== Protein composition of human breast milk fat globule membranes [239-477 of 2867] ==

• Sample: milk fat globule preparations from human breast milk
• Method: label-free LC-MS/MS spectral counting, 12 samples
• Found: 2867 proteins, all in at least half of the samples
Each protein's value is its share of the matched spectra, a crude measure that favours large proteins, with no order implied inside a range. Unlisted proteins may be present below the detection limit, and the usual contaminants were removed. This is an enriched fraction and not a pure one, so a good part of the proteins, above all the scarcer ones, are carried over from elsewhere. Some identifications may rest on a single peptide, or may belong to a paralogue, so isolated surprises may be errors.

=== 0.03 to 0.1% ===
• Alpha-1B-glycoprotein (A1BG)	usual location: secreted
• Putative protein-lysine deacylase ABHD14B (ABHD14B)	usual location: cytoplasm and nucleus
• Alpha/beta hydrolase domain-containing protein 17C (ABHD17C)	usual location: recycling endosome membrane and cell projection
• 3-ketoacyl-CoA thiolase, peroxisomal (ACAA1)	usual location: peroxisome
• Peroxisomal acyl-coenzyme A oxidase 1 (ACOX1)	usual location: peroxisome
• Actin, alpha cardiac muscle 1 (ACTC1)	usual location: cytoplasm and cytoskeleton
• Alpha-actinin-1 (ACTN1)	usual location: cytoplasm and cytoskeleton
• Alpha-centractin (ACTR1A)	usual location: cytoplasm and cytoskeleton
• Actin-related protein 3 (ACTR3)	usual location: cytoplasm and cytoskeleton
• ADP-dependent glucokinase (ADPGK)	usual location: secreted
• Adenylate kinase isoenzyme 1 (AK1)	usual location: cytoplasm
• Aldo-keto reductase family 1 member C1 (AKR1C1)	usual location: cytoplasm and cytosol
• Alpha-aminoadipic semialdehyde dehydrogenase (ALDH7A1)	usual location: cytoplasm and cytosol
• 4-trimethylaminobutyraldehyde dehydrogenase (ALDH9A1)	usual location: cytoplasm and cytosol
• Ankyrin repeat domain-containing protein 13A (ANKRD13A)	usual location: cell membrane and late endosome
• Aminopeptidase N (ANPEP)	usual location: cell membrane
• Annexin A1 (ANXA1)	usual location: nucleus and cytoplasm
• Adenine phosphoribosyltransferase (APRT)	usual location: cytoplasm
• ADP-ribosylation factor-like protein 1 (ARL1)	usual location: Golgi and membrane
• ADP-ribosylation factor-like protein 4A (ARL4A)	usual location: cell membrane and cytoplasm
• Aspartyl/asparaginyl beta-hydroxylase (ASPH)	usual location: endoplasmic reticulum and sarcoplasmic reticulum membrane
• Atlastin-1 (ATL1)	usual location: endoplasmic reticulum and Golgi
• Atlastin-3 (ATL3)	usual location: endoplasmic reticulum
• ATP synthase F(1) complex subunit alpha, mitochondrial (ATP5F1A)	usual location: mitochondrion and cell membrane
• V-type proton ATPase catalytic subunit A (ATP6V1A)	usual location: cytoplasm and cytosol
• V-type proton ATPase subunit B, brain isoform (ATP6V1B2)	usual location: apical cell membrane and melanosome
• Phospholipid-transporting ATPase IC (ATP8B1)	usual location: cell membrane and apical cell membrane
• Lipid droplet-regulating VLDL assembly factor AUP1 (AUP1)	usual location: endoplasmic reticulum and lipid droplet
• B-cell receptor-associated protein 31 (BCAP31)	usual location: endoplasmic reticulum
• Bone morphogenetic protein 1 (BMP1)	usual location: Golgi and secreted
• Basigin (BSG)	usual location: melanosome and cell membrane
• Complement C3 (C3)	usual location: secreted and cell surface
• Calumenin (CALU)	usual location: endoplasmic reticulum and Golgi
• Calpain small subunit 1 (CAPNS1)	usual location: cytoplasm and cell membrane
• F-actin-capping protein subunit alpha-1 (CAPZA1)	usual location: cytoplasm and cytoskeleton
• F-actin-capping protein subunit beta (CAPZB)	usual location: cytoplasm and cytoskeleton
• PAT complex subunit CCDC47 (CCDC47)	usual location: endoplasmic reticulum and rough endoplasmic reticulum membrane
• T-complex protein 1 subunit beta (CCT2)	usual location: cytoplasm
• T-complex protein 1 subunit gamma (CCT3)	usual location: cytoplasm
• T-complex protein 1 subunit epsilon (CCT5)	usual location: cytoplasm and cytoskeleton
• T-complex protein 1 subunit zeta (CCT6A)	usual location: cytoplasm
• T-complex protein 1 subunit eta (CCT7)	usual location: cytoplasm
• T-complex protein 1 subunit theta (CCT8)	usual location: cytoplasm and cytoskeleton
• CD59 glycoprotein (CD59)	usual location: cell membrane and secreted
• CD81 antigen (CD81)	usual location: cell membrane and basolateral cell membrane
• Cell adhesion molecule CEACAM1 (CEACAM1)	usual location: cell membrane and lateral cell membrane
• Chitinase domain-containing protein 1 (CHID1)	usual location: secreted and lysosome
• Calcium and integrin-binding protein 1 (CIB1)	usual location: membrane and cell membrane
• Protein canopy homolog 2 (CNPY2)	usual location: endoplasmic reticulum
• Coatomer subunit gamma-1 (COPG1)	usual location: cytoplasm and Golgi
• Beta-casein (CSN2)	usual location: secreted
• Plasma membrane ascorbate-dependent reductase CYBRD1 (CYBRD1)	usual location: cell membrane and apical cell membrane
• Disabled homolog 2 (DAB2)	usual location: cytoplasm and cytoplasmic vesicle
• Dynactin subunit 1 (DCTN1)	usual location: cytoplasm and cytoskeleton
• L-xylulose reductase (DCXR)	usual location: membrane
• Dehydrogenase/reductase SDR family member 7B (DHRS7B)	usual location: endoplasmic reticulum
• DnaJ homolog subfamily A member 1 (DNAJA1)	usual location: membrane and cytoplasm
• Dolichol-phosphate mannosyltransferase subunit 1 (DPM1)	usual location: endoplasmic reticulum
• Dihydropyrimidinase-related protein 2 (DPYSL2)	usual location: cytoplasm and cytosol
• Dihydropyrimidinase-related protein 3 (DPYSL3)	usual location: cytoplasm and cell projection
• Destrin (DSTN)
• Cytoplasmic dynein 1 intermediate chain 2 (DYNC1I2)	usual location: cytoplasm and cytoskeleton
• 3-beta-hydroxysteroid-Delta(8),Delta(7)-isomerase (EBP)	usual location: endoplasmic reticulum and nucleus
• Elongation factor 1-delta (EEF1D)	usual location: nucleus
• Elongation factor 1-gamma (EEF1G)
• Protein EFR3 homolog A (EFR3A)	usual location: cell membrane and cytoplasm
• Peroxisomal bifunctional enzyme (EHHADH)	usual location: peroxisome
• Eukaryotic translation initiation factor 3 subunit A (EIF3A)	usual location: cytoplasm
• Eukaryotic translation initiation factor 3 subunit B (EIF3B)	usual location: cytoplasm and stress granule
• Eukaryotic translation initiation factor 3 subunit C (EIF3C)	usual location: cytoplasm
• Eukaryotic translation initiation factor 3 subunit E (EIF3E)	usual location: cytoplasm and nucleus
• Eukaryotic translation initiation factor 3 subunit M (EIF3M)	usual location: cytoplasm
• ELMO domain-containing protein 2 (ELMOD2)
• ER membrane protein complex subunit 1 (EMC1)	usual location: endoplasmic reticulum
• Epoxide hydrolase 1 (EPHX1)	usual location: microsome membrane and endoplasmic reticulum
• Endoplasmic reticulum aminopeptidase 1 (ERAP1)	usual location: endoplasmic reticulum
• Extended synaptotagmin-1 (ESYT1)	usual location: endoplasmic reticulum and cell membrane
• FAS-associated factor 2 (FAF2)	usual location: cytoplasm and lipid droplet
• Protein NOXP20 (FAM114A1)	usual location: cytoplasm
• Niban-like protein 1 (FAM129B)
• Protein FAM49A (FAM49A)
• Squalene synthase (FDFT1)	usual location: endoplasmic reticulum
• Fermitin family homolog 2 (FERMT2)	usual location: cytoplasm and cell cortex
• Fibrinogen alpha chain (FGA)	usual location: secreted
• Peptidyl-prolyl cis-trans isomerase FKBP11 (FKBP11)	usual location: membrane
• Peptidyl-prolyl cis-trans isomerase FKBP4 (FKBP4)	usual location: cytoplasm and cytosol
• Flotillin-2 (FLOT2)	usual location: cell membrane and membrane
• Tyrosine-protein kinase FRK (FRK)	usual location: cytoplasm and nucleus
• Ferritin heavy chain (FTH1)	usual location: cytoplasm and lysosome
• UDP-glucose 4-epimerase (GALE)
• Golgi apparatus protein 1 (GLG1)	usual location: Golgi and cytoplasm
• GDP-mannose 4,6 dehydratase (GMDS)
• Guanine nucleotide-binding protein G(i) subunit alpha-1 (GNAI1)	usual location: nucleus and cytoplasm
• Guanine nucleotide-binding protein G(q) subunit alpha (GNAQ)	usual location: cell membrane and Golgi
• Glutathione S-transferase kappa 1 (GSTK1)	usual location: peroxisome
• Vigilin (HDLBP)	usual location: cytoplasm and nucleus
• Heme-binding protein 1 (HEBP1)	usual location: cytoplasm
• Adenosine 5'-monophosphoramidase HINT3 (HINT3)	usual location: cytoplasm and nucleus
• HLA class I histocompatibility antigen, A alpha chain (HLA-A)	usual location: cell membrane and endoplasmic reticulum
• HLA class I histocompatibility antigen, C alpha chain (HLA-C)	usual location: cell membrane and endoplasmic reticulum
• Heat shock 70 kDa protein 1A (HSPA1A)	usual location: cytoplasm and nucleus
• 60 kDa heat shock protein, mitochondrial (HSPD1)	usual location: mitochondrion
• Isoleucine--tRNA ligase, cytoplasmic (IARS1)	usual location: cytoplasm and cytosol
• Isocitrate dehydrogenase [NADP] cytoplasmic (IDH1)	usual location: cytoplasm and cytosol
• Immunoglobulin heavy constant mu (IGHM)	usual location: secreted and cell membrane
• Immunoglobulin kappa constant (IGKC)	usual location: secreted and cell membrane
• Acetolactate synthase-like protein (ILVBL)
• Inosine-5'-monophosphate dehydrogenase 2 (IMPDH2)	usual location: cytoplasm and nucleus
• Inositol 1,4,5-trisphosphate-gated calcium channel ITPR1 (ITPR1)	usual location: endoplasmic reticulum and cytoplasmic vesicle
• BTB/POZ domain-containing protein KCTD14 (KCTD14)
• Kinesin-1 heavy chain (KIF5B)	usual location: cytoplasm and cytoskeleton
• Keratin, type I cytoskeletal 19 (KRT19)
• Kinectin (KTN1)	usual location: endoplasmic reticulum
• Leucine--tRNA ligase, cytoplasmic (LARS1)	usual location: cytoplasm
• Lipid droplet-associated hydrolase (LDAH)	usual location: lipid droplet and endoplasmic reticulum
• L-lactate dehydrogenase B chain (LDHB)	usual location: cytoplasm and mitochondrion
• Vesicular integral-membrane protein VIP36 (LMAN2)	usual location: endoplasmic reticulum and Golgi
• Lipase maturation factor 2 (LMF2)	usual location: endoplasmic reticulum
• Leucine-rich repeat-containing protein 26 (LRRC26)	usual location: cell membrane and cytoplasm
• Methyltransferase-like protein 7A (METTL7A)
• Microsomal glutathione S-transferase 1 (MGST1)	usual location: endoplasmic reticulum and mitochondrion
• MAGUK p55 subfamily member 5 (MPP5)
• Myeloid-associated differentiation marker (MYADM)	usual location: membrane
• N-acetyl-D-glucosamine kinase (NAGK)
• Nicotinamide phosphoribosyltransferase (NAMPT)	usual location: nucleus and cytoplasm
• Gamma-soluble NSF attachment protein (NAPG)	usual location: membrane and Golgi
• BOS complex subunit NCLN (NCLN)	usual location: endoplasmic reticulum
• Nicastrin (NCSTN)	usual location: membrane and cytoplasmic vesicle membrane
• Protein NDRG1 (NDRG1)	usual location: cytoplasm and cytosol
• Nucleoside diphosphate kinase A (NME1)	usual location: cytoplasm and nucleus
• Neuroplastin (NPTN)	usual location: cell membrane and postsynaptic density
• Occludin (OCLN)	usual location: cell membrane and cell junction
• Polyadenylate-binding protein 1 (PABPC1)	usual location: cytoplasm and stress granule
• Protein-arginine deiminase type-2 (PADI2)	usual location: cytoplasm
• Platelet-activating factor acetylhydrolase 2, cytoplasmic (PAFAH2)	usual location: cytoplasm and membrane
• Parkinson disease protein 7 (PARK7)	usual location: cell membrane and cytoplasm
• InaD-like protein (PATJ)	usual location: cell junction and tight junction
• Poly(rC)-binding protein 1 (PCBP1)	usual location: nucleus and cytoplasm
• Pyridoxal kinase (PDXK)	usual location: cytoplasm and cytosol
• Phosphatidylethanolamine-binding protein 1 (PEBP1)	usual location: cytoplasm
• ATP-dependent 6-phosphofructokinase, liver type (PFKL)	usual location: cytoplasm
• Phosphoglycerate mutase 1 (PGAM1)
• Pyruvate kinase PKM (PKM)	usual location: cytoplasm and nucleus
• Inorganic pyrophosphatase (PPA1)	usual location: cytoplasm
• Peroxiredoxin-1 (PRDX1)	usual location: cytoplasm and melanosome
• 5'-AMP-activated protein kinase subunit gamma-1 (PRKAG1)
• Ribose-phosphate pyrophosphokinase 2 (PRPS2)
• 26S proteasome regulatory subunit 6A (PSMC3)	usual location: cytoplasm and nucleus
• 26S proteasome regulatory subunit 6B (PSMC4)	usual location: cytoplasm and nucleus
• 26S proteasome non-ATPase regulatory subunit 1 (PSMD1)
• 26S proteasome non-ATPase regulatory subunit 13 (PSMD13)
• 26S proteasome non-ATPase regulatory subunit 3 (PSMD3)
• 26S proteasome non-ATPase regulatory subunit 6 (PSMD6)
• 26S proteasome non-ATPase regulatory subunit 7 (PSMD7)
• Polypyrimidine tract-binding protein 1 (PTBP1)	usual location: nucleus
• Receptor-type tyrosine-protein phosphatase eta (PTPRJ)	usual location: cell membrane and cell projection
• Glutamine--tRNA ligase (QARS1)	usual location: cytoplasm and cytosol
• Ras-related protein Rab-14 (RAB14)	usual location: recycling endosome and early endosome membrane
• Ras-related protein Rab-21 (RAB21)	usual location: endoplasmic reticulum and Golgi
• Ras-related protein Rab-25 (RAB25)	usual location: cell membrane and cytoplasmic vesicle
• Ras-related protein Rab-35 (RAB35)	usual location: cell membrane and membrane
• Rab3 GTPase-activating protein catalytic subunit (RAB3GAP1)	usual location: cytoplasm and endoplasmic reticulum
• Rab3 GTPase-activating protein non-catalytic subunit (RAB3GAP2)	usual location: cytoplasm and endoplasmic reticulum
• Ras-related protein Rab-5A (RAB5A)	usual location: cell membrane and early endosome membrane
• Ras-related protein Rab-7a (RAB7A)	usual location: cytoplasmic vesicle and phagosome membrane
• Ras-related protein Rab-9A (RAB9A)	usual location: cell membrane and endoplasmic reticulum
• Ras-related C3 botulinum toxin substrate 1 (RAC1)	usual location: cell membrane and melanosome
• Small ribosomal subunit protein RACK1 (RACK1)	usual location: cell membrane and cytoplasm
• Arginine--tRNA ligase, cytoplasmic (RARS1)	usual location: cytoplasm and cytosol
• RasGAP-activating-like protein 1 (RASAL1)
• Reticulocalbin-1 (RCN1)	usual location: endoplasmic reticulum
• Retinol dehydrogenase 11 (RDH11)	usual location: endoplasmic reticulum
• Rho-related BTB domain-containing protein 3 (RHOBTB3)	usual location: Golgi
• Rho-related GTP-binding protein RhoG (RHOG)	usual location: cell membrane
• Ribonuclease inhibitor (RNH1)	usual location: cytoplasm and nucleus
• Large ribosomal subunit protein uL16 (RPL10)	usual location: cytoplasm
• Large ribosomal subunit protein uL11 (RPL12)	usual location: cytoplasm
• Large ribosomal subunit protein uL22 (RPL17)	usual location: cytoplasm
• Large ribosomal subunit protein uL4 (RPL4)	usual location: cytoplasm
• Large ribosomal subunit protein eL6 (RPL6)	usual location: cytoplasm and cytosol
• Large ribosomal subunit protein uL30 (RPL7)	usual location: cytoplasm
• Large ribosomal subunit protein eL8 (RPL7A)	usual location: cytoplasm
• Large ribosomal subunit protein P2 (RPLP2)
• Small ribosomal subunit protein uS8 (RPS15A)	usual location: cytoplasm and nucleus
• Ubiquitin-ribosomal protein eS31 fusion protein (RPS27A)	usual location: cytoplasm and nucleus
• Small ribosomal subunit protein uS3 (RPS3)	usual location: cytoplasm and nucleus
• Small ribosomal subunit protein eS1 (RPS3A)	usual location: cytoplasm and nucleus
• Small ribosomal subunit protein eS7 (RPS7)	usual location: cytoplasm and cytoskeleton
• Small ribosomal subunit protein uS2 (RPSA)	usual location: cell membrane and cytoplasm
• Ras-related protein R-Ras (RRAS)	usual location: cell membrane
• Ras-related protein R-Ras2 (RRAS2)	usual location: cell membrane and Golgi
• Protein S100-A1 (S100A1)	usual location: cytoplasm and sarcoplasmic reticulum
• Phosphatidylinositol-3-phosphatase SAC1 (SACM1L)	usual location: endoplasmic reticulum and Golgi
• SEC14-like protein 1 (SEC14L1)	usual location: cytoplasm and Golgi
• Protein transport protein Sec23B (SEC23B)	usual location: cytoplasmic vesicle and copii-coated vesicle membrane
• Protein sel-1 homolog 1 (SEL1L)	usual location: endoplasmic reticulum
• SH3 domain-binding protein 4 (SH3BP4)	usual location: membrane and clathrin-coated pit
• Tyrosine-protein phosphatase non-receptor type substrate 1 (SIRPA)	usual location: membrane
• Solute carrier family 13 member 2 (SLC13A2)	usual location: apical cell membrane
• Solute carrier family 15 member 2 (SLC15A2)	usual location: apical cell membrane and cytoplasmic vesicle
• Monocarboxylate transporter 1 (SLC16A1)	usual location: cell membrane and basolateral cell membrane
• Neutral amino acid transporter B(0) (SLC1A5)	usual location: cell membrane and melanosome
• Sodium- and chloride-dependent neutral and basic amino acid transporter B(0+) (SLC6A14)	usual location: membrane and apical cell membrane
• Sodium/hydrogen exchanger 1 (SLC9A1)	usual location: cell membrane and basolateral cell membrane
• Signal peptidase complex subunit 2 (SPCS2)	usual location: endoplasmic reticulum
• Spectrin alpha chain, non-erythrocytic 1 (SPTAN1)	usual location: cytoplasm and cytoskeleton
• Spectrin beta chain, non-erythrocytic 1 (SPTBN1)	usual location: cytoplasm and cytoskeleton
• Signal recognition particle receptor subunit alpha (SRPRA)	usual location: endoplasmic reticulum
• Translocon-associated protein subunit alpha (SSR1)	usual location: endoplasmic reticulum
• Signal transducer and activator of transcription 3 (STAT3)	usual location: cytoplasm and nucleus
• Serine/threonine-protein kinase 24 (STK24)	usual location: cytoplasm and nucleus
• Dolichyl-diphosphooligosaccharide--protein glycosyltransferase subunit STT3A (STT3A)	usual location: endoplasmic reticulum
• Dolichyl-diphosphooligosaccharide--protein glycosyltransferase subunit STT3B (STT3B)	usual location: endoplasmic reticulum
• Tyrosine-protein kinase SYK (SYK)	usual location: cell membrane and cytoplasm
• Synaptotagmin-like protein 1 (SYTL1)	usual location: cell membrane
• TBC1 domain family member 24 (TBC1D24)	usual location: cell membrane and cytoplasm
• T-complex protein 1 subunit alpha (TCP1)	usual location: cytoplasm and cytosol
• Transketolase (TKT)
• Toll-like receptor 4 (TLR4)	usual location: cell membrane and early endosome
• Voltage-gated chloride channel TMC4 (TMC4)	usual location: membrane
• Transmembrane emp24 domain-containing protein 2 (TMED2)	usual location: cytoplasmic vesicle membrane and cytoplasmic vesicle
• Transmembrane emp24 domain-containing protein 7 (TMED7)	usual location: endoplasmic reticulum and Golgi
• Transmembrane protein 263 (TMEM263)	usual location: membrane
• Tenascin (TNC)	usual location: secreted and extracellular space
• Triosephosphate isomerase (TPI1)	usual location: cytoplasm
• Tropomyosin alpha-4 chain (TPM4)	usual location: cytoplasm and cytoskeleton
• Tubulin beta chain (TUBB)	usual location: cytoplasm and cytoskeleton
• Tubulin beta-4B chain (TUBB4B)	usual location: cytoplasm and cytoskeleton
• Ubiquitin-like modifier-activating enzyme 1 (UBA1)	usual location: cytoplasm and mitochondrion
• E3 UFM1-protein ligase 1 (UFL1)	usual location: endoplasmic reticulum and cytoplasm
• Ufm1-specific protease 2 (UFSP2)	usual location: endoplasmic reticulum and cytoplasm
• Vesicle-associated membrane protein-associated protein A (VAPA)	usual location: endoplasmic reticulum and cell membrane
• Valine--tRNA ligase (VARS1)
• Intermembrane lipid transfer protein VPS13C (VPS13C)	usual location: mitochondrion and lipid droplet
• Vacuolar protein sorting-associated protein 35 (VPS35)	usual location: cytoplasm and membrane
• Tryptophan--tRNA ligase, cytoplasmic (WARS1)	usual location: cytoplasm
• 14-3-3 protein beta/alpha (YWHAB)	usual location: cytoplasm and melanosome
• 14-3-3 protein zeta/delta (YWHAZ)	usual location: cytoplasm and melanosome
• Palmitoyltransferase ZDHHC20 (ZDHHC20)	usual location: Golgi and cell membrane